Title: Uncharacterized protein (Amuc_0513), Akkermansia muciniphila [B2UNY1]

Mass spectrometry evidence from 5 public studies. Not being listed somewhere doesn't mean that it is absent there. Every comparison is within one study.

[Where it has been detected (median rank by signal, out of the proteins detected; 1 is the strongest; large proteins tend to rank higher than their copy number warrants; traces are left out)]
cultured cells	#150 of 710 (3 studies, 140 to 300)
feces (Mus musculus with Bacteroides caecimuris with Akkermansia muciniphila)	#1200 of 3900 (1 study)

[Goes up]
feces of gnotobiotic mice colonized with Bacteroides caecimuris; added Akkermansia muciniphila vs Bacteroides caecimuris alone, in control mice: quantified only in wild type, +Akkermansia (n=6)
feces of gnotobiotic mice colonized with Bacteroides caecimuris; added Akkermansia muciniphila vs Bacteroides caecimuris alone, in Hsp60-deleted mice: quantified only in Hsp60 deletion, +Akkermansia (n=6)

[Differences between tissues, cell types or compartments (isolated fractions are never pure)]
secreted fractions of Akkermansia muciniphila culture medium; extracellular vesicles vs EV-free supernatant: 3.5-fold lower (n=3)